Bos taurus SNRPA1 protein (SNRPA1)

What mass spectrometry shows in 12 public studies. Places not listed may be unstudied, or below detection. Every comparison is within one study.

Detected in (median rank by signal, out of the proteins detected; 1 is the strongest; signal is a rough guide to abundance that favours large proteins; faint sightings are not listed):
- myoblasts	#570 of 4800 (1 study)
- MDBK cells (Bos taurus with Caprine alphaherpesvirus 1)	#480 of 3100 (1 study)
- MDBK cells	#500 of 3100 (1 study)
- blastocyst	#760 of 2200 (2 studies, 550 to 980)
- cumulus cells	#850 of 2100 (1 study)
- anterior pituitary	#1500 of 3800 (1 study)
- testis	#1700 of 4400 (1 study)
- kidney	#2100 of 5200 (1 study)
- granulosa cells	#2200 of 4100 (1 study)
- submandibular gland	#1900 of 3100 (1 study)
- rumen epithelium	#1900 of 3000 (1 study)

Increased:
- pools of 4 in vivo-developed embryos from Holstein donor cows; blastocyst vs 8-12 cell stage: 6.8-fold (n=4)

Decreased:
- primary bovine myoblast lines derived from skeletal muscle and expanded in culture; conventional differentiation medium vs undifferentiated myoblasts in myoblast medium: 1.7-fold (n=2)